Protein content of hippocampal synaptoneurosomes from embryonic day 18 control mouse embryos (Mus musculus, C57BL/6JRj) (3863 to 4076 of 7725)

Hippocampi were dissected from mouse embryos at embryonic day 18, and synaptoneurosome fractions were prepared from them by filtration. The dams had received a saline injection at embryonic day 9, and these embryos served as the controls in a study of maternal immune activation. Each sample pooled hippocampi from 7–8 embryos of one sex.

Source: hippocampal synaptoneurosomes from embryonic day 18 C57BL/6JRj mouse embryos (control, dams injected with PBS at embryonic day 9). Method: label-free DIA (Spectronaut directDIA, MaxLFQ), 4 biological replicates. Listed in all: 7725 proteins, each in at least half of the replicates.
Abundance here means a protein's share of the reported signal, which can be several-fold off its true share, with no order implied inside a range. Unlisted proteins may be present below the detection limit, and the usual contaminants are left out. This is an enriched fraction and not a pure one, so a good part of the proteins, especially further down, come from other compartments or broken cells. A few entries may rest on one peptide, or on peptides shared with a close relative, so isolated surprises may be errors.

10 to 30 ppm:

| gene name | accession | description |
| --- | --- | --- |
| Abhd11 | Q8K4F5 | sn-1-specific diacylglycerol lipase ABHD11 |
| Abl2 | Q4JIM5 | Tyrosine-protein kinase ABL2 |
| Acot13 | Q9CQR4 | Acyl-coenzyme A thioesterase 13 |
| Acot7 | Q91V12 | Cytosolic acyl coenzyme A thioester hydrolase |
| Adam17 | Q9Z0F8 | Disintegrin and metalloproteinase domain-containing protein 17 |
| Aif1 | O70200 | Allograft inflammatory factor 1 |
| Aip | O08915 | AH receptor-interacting protein |
| Anks1a | P59672 | Ankyrin repeat and SAM domain-containing protein 1A |
| Apba2 | P98084 | Amyloid-beta A4 precursor protein-binding family A member 2 |
| Apbb2 | Q9DBR4 | Amyloid beta precursor protein binding family B member 2 |
| Arf6 | P62331 | ADP-ribosylation factor 6 |
| Arfgap1 | Q9EPJ9 | ADP-ribosylation factor GTPase-activating protein 1 |
| Arhgap22 | Q8BL80 | Rho GTPase-activating protein 22 |
| Arhgef1 | Q61210 | Rho guanine nucleotide exchange factor 1 |
| Arhgef40 | Q3UPH7 | Rho guanine nucleotide exchange factor 40 |
| Arl1 | P61211 | ADP-ribosylation factor-like protein 1 |
| Armh3 | Q6PD19 | Armadillo-like helical domain-containing protein 3 |
| Arpc5l | Q9D898 | Actin-related protein 2/3 complex subunit 5-like protein |
| Asap2 | Q7SIG6 | Arf-GAP with SH3 domain, ANK repeat and PH domain-containing protein 2 |
| Atf6b | O35451 | Cyclic AMP-dependent transcription factor ATF-6 beta |
| Atp23 | Q9CWQ3 | Mitochondrial inner membrane protease ATP23 homolog |
| B2m | P01887 | Beta-2-microglobulin |
| B3galnt1 | Q920V1 | UDP-GalNAc:beta-1,3-N-acetylgalactosaminyltransferase 1 |
| B4galt7 | Q8R087 | Beta-1,4-galactosyltransferase 7 |
| Babam1 | Q3UI43 | BRISC and BRCA1-A complex member 1 |
| Bag1 | Q60739 | BAG family molecular chaperone regulator 1 |
| Bbc3 | Q99ML1 | Bcl-2-binding component 3 |
| Bfar | Q8R079 | Bifunctional apoptosis regulator |
| Bloc1s1 | O55102 | Biogenesis of lysosome-related organelles complex 1 subunit 1 |
| Brcc3 | P46737 | Lys-63-specific deubiquitinase BRCC36 |
| Brinp1 | Q920P3 | BMP/retinoic acid-inducible neural-specific protein 1 |
| Cant1 | Q8VCF1 | Soluble calcium-activated nucleotidase 1 |
| Cbln2 | Q8BGU2 | Cerebellin-2 |
| Ccdc30 | Q8BVF4 | Coiled-coil domain-containing protein 30 |
| Cd276 | Q8VE98 | CD276 antigen |
| Cdk2 | P97377 | Cyclin-dependent kinase 2 |
| Cdk5r1 | P61809 | Cyclin-dependent kinase 5 activator 1 |
| Cdk5rap3 | Q99LM2 | CDK5 regulatory subunit-associated protein 3 |
| Cdk9 | Q99J95 | Cyclin-dependent kinase 9 |
| Cdkn2aip | Q8BI72 | CDKN2A-interacting protein |
| Cfdp1 | O88271 | Craniofacial development protein 1 |
| Chlsn | Q9CXL3 | Cholesin |
| Chmp1b1/Chmp1b2 | Q99LU0 | Charged multivesicular body protein 1B1 |
| Chmp3 | Q9CQ10 | Charged multivesicular body protein 3 |
| Chmp7 | Q8R1T1 | Charged multivesicular body protein 7 |
| Chrm1 | P12657 | Muscarinic acetylcholine receptor M1 |
| Clcn5 | Q9WVD4 | H(+)/Cl(-) exchange transporter 5 |
| Cldnd1 | Q9CQX5 | Claudin domain-containing protein 1 |
| Cmtm3 | Q99LJ5 | CKLF-like MARVEL transmembrane domain-containing protein 3 |
| Cpne1 | Q8C166 | Copine-1 |
| Crls1 | Q80ZM8 | Cardiolipin synthase (CMP-forming) |
| Csmd1 | Q923L3 | CUB and sushi domain-containing protein 1 |
| Ctbp2 | P56546 | C-terminal-binding protein 2 |
| Ctsc | P97821 | Dipeptidyl peptidase 1 |
| Cul4b | A2A432 | Cullin-4B |
| Cyp4x1 | Q6A152 | Cytochrome P450 4X1 |
| Dab1 | P97318 | Disabled homolog 1 |
| Dcps | Q9DAR7 | m7GpppX diphosphatase |
| Ddx59 | Q9DBN9 | Probable ATP-dependent RNA helicase DDX59 |
| Dek | Q7TNV0 | Protein DEK |
| Dhfr | P00375 | Dihydrofolate reductase |
| Diras2 | Q5PR73 | GTP-binding protein Di-Ras2 |
| Dixdc1 | Q80Y83 | Dixin |
| Dmwd | Q08274 | Dystrophia myotonica WD repeat-containing protein |
| Dpy19l4 | A2AJQ3 | Probable C-mannosyltransferase DPY19L4 |
| Dvl2 | Q60838 | Segment polarity protein dishevelled homolog DVL-2 |
| Dyrk1a | Q61214 | Dual specificity tyrosine-phosphorylation-regulated kinase 1A |
| Elmod1 | Q3V1U8 | ELMO domain-containing protein 1 |
| Elp4 | Q9ER73 | Elongator complex protein 4 |
| Erbin | Q80TH2 | Erbin |
| Erlec1 | Q8VEH8 | Endoplasmic reticulum lectin 1 |
| F2r | P30558 | Proteinase-activated receptor 1 |
| Fan1 | Q69ZT1 | Fanconi-associated nuclease 1 |
| Fcer1g | P20491 | High affinity immunoglobulin epsilon receptor subunit gamma |
| Fgg | Q8VCM7 | Fibrinogen gamma chain |
| Fitm2 | P59266 | Acyl-coenzyme A diphosphatase FITM2 |
| Fkbp5 | Q64378 | Peptidyl-prolyl cis-trans isomerase FKBP5 |
| Fnta | Q61239 | Protein farnesyltransferase/geranylgeranyltransferase type-1 subunit alpha |
| Frs3 | Q91WJ0 | Fibroblast growth factor receptor substrate 3 |
| Gigyf2 | Q6Y7W8 | GRB10-interacting GYF protein 2 |
| Gpat4 | Q8K2C8 | Glycerol-3-phosphate acyltransferase 4 |
| Gripap1 | Q8VD04 | GRIP1-associated protein 1 |
| Hdhd2 | Q3UGR5 | Haloacid dehalogenase-like hydrolase domain-containing protein 2 |
| Hepacam | Q640R3 | Hepatic and glial cell adhesion molecule |
| Herpud2 | Q9JJC9 | Homocysteine-responsive endoplasmic reticulum-resident ubiquitin-like domain member 2 protein |
| Hmgn2 | P09602 | Non-histone chromosomal protein HMG-17 |
| Igbp1 | Q61249 | Immunoglobulin-binding protein 1 |
| Igf2bp2 | Q5SF07 | Insulin-like growth factor 2 mRNA-binding protein 2 |
| Iqsec2 | Q5DU25 | IQ motif and SEC7 domain-containing protein 2 |
| Islr | Q6GU68 | Immunoglobulin superfamily containing leucine-rich repeat protein |
| Jph4 | Q80WT0 | Junctophilin-4 |
| Katnal1 | Q8K0T4 | Katanin p60 ATPase-containing subunit A-like 1 |
| Kcnd2 | Q9Z0V2 | A-type voltage-gated potassium channel KCND2 |
| Kctd16 | Q5DTY9 | BTB/POZ domain-containing protein KCTD16 |
| Kifc3 | O35231 | Kinesin-like protein KIFC3 |
| Lgi1 | Q9JIA1 | Leucine-rich glioma-inactivated protein 1 |
| Lgmn | O89017 | Legumain |
| Lrfn2 | Q80TG9 | Leucine-rich repeat and fibronectin type-III domain-containing protein 2 |
| Lrrc7 | Q80TE7 | Leucine-rich repeat-containing protein 7 |
| Man2b1 | O09159 | Lysosomal alpha-mannosidase |
| Mars2 | Q499X9 | Methionine--tRNA ligase, mitochondrial |
| Memo1 | Q91VH6 | Protein MEMO1 |
| Miga2 | Q8BK03 | Mitoguardin 2 |
| Mindy1 | Q76LS9 | Ubiquitin carboxyl-terminal hydrolase MINDY-1 |
| Mlc1 | Q8VHK5 | Membrane protein MLC1 |
| Mmab | Q9D273 | Corrinoid adenosyltransferase MMAB |
| Mospd1 | Q8VEL0 | Motile sperm domain-containing protein 1 |
| Mrpl57 | Q9CQF8 | Large ribosomal subunit protein mL63 |
| Mtss1 | Q8R1S4 | Protein MTSS 1 |
| Myo6 | Q64331 | Unconventional myosin-VI |
| Nae1 | Q8VBW6 | NEDD8-activating enzyme E1 regulatory subunit |
| Nagk | Q9QZ08 | N-acetyl-D-glucosamine kinase |
| Nceh1 | Q8BLF1 | Neutral cholesterol ester hydrolase 1 |
| Ndnf | Q8C119 | Protein NDNF |
| Ndrg4 | Q8BTG7 | Protein NDRG4 |
| Ndufaf5 | A2APY7 | Arginine-hydroxylase NDUFAF5, mitochondrial |
| Ndufaf6 | A2AIL4 | NADH dehydrogenase (ubiquinone) complex I, assembly factor 6 |
| Neu1 | O35657 | Sialidase-1 |
| Npy | P57774 | Pro-neuropeptide Y |
| Nubpl | Q9CWD8 | Iron-sulfur cluster transfer protein NUBPL |
| Olfm2 | Q8BM13 | Noelin-2 |
| P10404 | P10404 | MLV-related proviral Env polyprotein |
| Pals1 | Q9JLB2 | Protein PALS1 |
| Paqr4 | Q9JJE4 | Progestin and adipoQ receptor family member 4 |
| Pard3 | Q99NH2 | Partitioning defective 3 homolog |
| Pdf | S4R2K0 | Peptide deformylase, mitochondrial |
| Pdia5 | Q921X9 | Protein disulfide-isomerase A5 |
| Pelp1 | Q9DBD5 | Proline-, glutamic acid- and leucine-rich protein 1 |
| Pex26 | Q8BGI5 | Peroxisome assembly protein 26 |
| Pfas | Q5SUR0 | Phosphoribosylformylglycinamidine synthase |
| Pigo | Q9JJI6 | GPI ethanolamine phosphate transferase 3, catalytic subunit |
| Pkn2 | Q8BWW9 | Serine/threonine-protein kinase N2 |
| Plekha7 | Q3UIL6 | Pleckstrin homology domain-containing family A member 7 |
| Plod1 | Q9R0E2 | Procollagen-lysine,2-oxoglutarate 5-dioxygenase 1 |
| Pls3 | Q99K51 | Plastin-3 |
| Polb | Q8K409 | DNA polymerase beta |
| Pomk | Q3TUA9 | Protein O-mannose kinase |
| Ppp5c | Q60676 | Serine/threonine-protein phosphatase 5 |
| Prepl | Q8C167 | Prolyl endopeptidase-like |
| Prom1 | O54990 | Prominin-1 |
| Psd3 | Q2PFD7 | PH and SEC7 domain-containing protein 3 |
| Ptp4a1 | Q63739 | Protein tyrosine phosphatase type IVA 1 |
| Ptpn4 | Q9WU22 | Tyrosine-protein phosphatase non-receptor type 4 |
| Q3U595 | Q3U595 | Synaptic plasticity regulator PANTS |
| Raf1 | Q99N57 | RAF proto-oncogene serine/threonine-protein kinase |
| Rai14 | Q9EP71 | Ankycorbin |
| Ralgapa1 | Q6GYP7 | Ral GTPase-activating protein subunit alpha-1 |
| Rcc1 | Q8VE37 | Regulator of chromosome condensation |
| Retreg3 | Q9CQV4 | Reticulophagy regulator 3 |
| Rfc5 | Q9D0F6 | Replication factor C subunit 5 |
| Rfk | Q8CFV9 | Riboflavin kinase |
| Rgmb | Q7TQ33 | Repulsive guidance molecule B |
| Rpa1 | Q8VEE4 | Replication protein A 70 kDa DNA-binding subunit |
| Rspry1 | Q8BVR6 | RING finger and SPRY domain-containing protein 1 |
| RtcA | Q9D7H3 | RNA 3'-terminal phosphate cyclase |
| Rtn2 | O70622 | Reticulon-2 |
| Sdf2 | Q9DCT5 | Stromal cell-derived factor 2 |
| Sec14l1 | A8Y5H7 | SEC14-like protein 1 |
| Selenow | P63300 | Selenoprotein W |
| Sf3a3 | Q9D554 | Splicing factor 3A subunit 3 |
| Shmt1 | P50431 | Serine hydroxymethyltransferase, cytosolic |
| Shoc2 | O88520 | Leucine-rich repeat protein SHOC-2 |
| Sidt2 | Q8CIF6 | SID1 transmembrane family member 2 |
| Sipa1l1 | Q8C0T5 | Signal-induced proliferation-associated 1-like protein 1 |
| Slc25a32 | Q8BMG8 | Solute carrier family 25 member 32 |
| Slc25a44 | Q8BGF9 | Solute carrier family 25 member 44 |
| Slc35a1 | Q61420 | CMP-sialic acid transporter |
| Slc35e3 | Q6PGC7 | Solute carrier family 35 member E3 |
| Snrnp40 | Q6PE01 | U5 small nuclear ribonucleoprotein 40 kDa protein |
| Snrpb2 | Q9CQI7 | U2 small nuclear ribonucleoprotein B'' |
| Snx17 | Q8BVL3 | Sorting nexin-17 |
| Snx5 | Q9D8U8 | Sorting nexin-5 |
| Ssh2 | Q5SW75 | Protein phosphatase Slingshot homolog 2 |
| Stk4 | Q9JI11 | Serine/threonine-protein kinase 4 |
| Stn1 | Q8K2X3 | CST complex subunit STN1 |
| Sulf2 | Q8CFG0 | Extracellular sulfatase Sulf-2 |
| Tbc1d9b | Q5SVR0 | TBC1 domain family member 9B |
| Tceal5 | Q8CCT4 | Transcription elongation factor A protein-like 5 |
| Thoc2 | B1AZI6 | THO complex subunit 2 |
| Tkfc | Q8VC30 | Triokinase/FMN cyclase |
| Tm7sf3 | Q9CRG1 | Transmembrane 7 superfamily member 3 |
| Tmem138 | Q9D6G5 | Transmembrane protein 138 |
| Tmem87b | Q8BKU8 | Transmembrane protein 87B |
| Tmf1 | B9EKI3 | TATA element modulatory factor |
| Tnpo3 | Q6P2B1 | Transportin-3 |
| Tollip | Q9QZ06 | Toll-interacting protein |
| Tom1 | O88746 | Target of Myb1 membrane trafficking protein |
| Tor1a | Q9ER39 | Torsin-1A |
| Tor1aip1 | Q921T2 | Torsin-1A-interacting protein 1 |
| Tor1aip2 | Q8BYU6 | Torsin-1A-interacting protein 2 |
| Tpt1 | P63028 | Translationally-controlled tumor protein |
| Trip12 | G5E870 | E3 ubiquitin-protein ligase TRIP12 |
| Trrap | Q80YV3 | Transformation/transcription domain-associated protein |
| Tspan13 | Q9D8C2 | Tetraspanin-13 |
| Ubap2 | Q91VX2 | Ubiquitin-associated protein 2 |
| Ube3c | Q80U95 | Ubiquitin-protein ligase E3C |
| Ube4b | Q9ES00 | Ubiquitin conjugation factor E4 B |
| Ugcg | O88693 | Ceramide glucosyltransferase |
| Uqcc6 | Q8BTC1 | Ubiquinol-cytochrome c reductase complex assembly factor 6 |
| Usp11 | Q99K46 | Ubiquitin carboxyl-terminal hydrolase 11 |
| Usp19 | Q3UJD6 | Ubiquitin carboxyl-terminal hydrolase 19 |
| Usp46 | P62069 | Ubiquitin carboxyl-terminal hydrolase 46 |
| Uxs1 | Q91XL3 | UDP-glucuronic acid decarboxylase 1 |
| Vash1 | Q8C1W1 | Tubulinyl-Tyr carboxypeptidase 1 |
| Vasp | P70460 | Vasodilator-stimulated phosphoprotein |
| Vipas39 | Q8BGQ1 | Spermatogenesis-defective protein 39 homolog |
| Vma22 | Q8VE99 | Vacuolar ATPase assembly protein VMA22 |
| Vps50 | Q8CI71 | Syndetin |
| Vps9d1 | Q8C190 | VPS9 domain-containing protein 1 |
| Wdr13 | Q91V09 | WD repeat-containing protein 13 |
| Wdr59 | Q8C0M0 | GATOR2 complex protein WDR59 |
| Wfs1 | P56695 | Wolframin |
| Xxylt1 | Q3U4G3 | Xyloside xylosyltransferase 1 |
| Zfyve27 | Q3TXX3 | Protrudin |